# Copper resistance protein A (copA), Pseudomonas putida

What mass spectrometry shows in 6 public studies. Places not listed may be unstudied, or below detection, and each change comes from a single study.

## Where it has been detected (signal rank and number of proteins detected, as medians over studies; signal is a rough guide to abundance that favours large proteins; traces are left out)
• cultured cells; #1100 of 1800 (4 studies, 820 to 1200)

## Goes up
• Pseudomonas putida KT2440 strain HGL0496 cultured in M9 glucose medium; isoprenol vs no isoprenol: 2.4× (n=3)
• Pseudomonas putida KT2440 strain HGL0638 cultured in M9 glucose medium; isoprenol vs no isoprenol: 2.4× (n=3)
• Pseudomonas putida KT2440 strain HGL0640 cultured in M9 glucose medium; isoprenol vs no isoprenol: 2× (n=3)
• cells of engineered Pseudomonas putida KT2440 strains; evolved strain LSM1 vs parental strain JE3692, both in high sugar mixture medium: 9.2× (n=4)

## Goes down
• engineered Pseudomonas putida KT2440 strain grown in M9 minimal medium; L-malate added to D-alanine vs D-alanine alone: 2.4× (n=3)
• Pseudomonas putida KT2440 wild-type strain cultures; glucose with acetate vs glucose alone: 4× (n=3)
• Pseudomonas putida KT2440 engineered strain 2595; 24 h vs 8 h in tubes: 4.2× (n=3)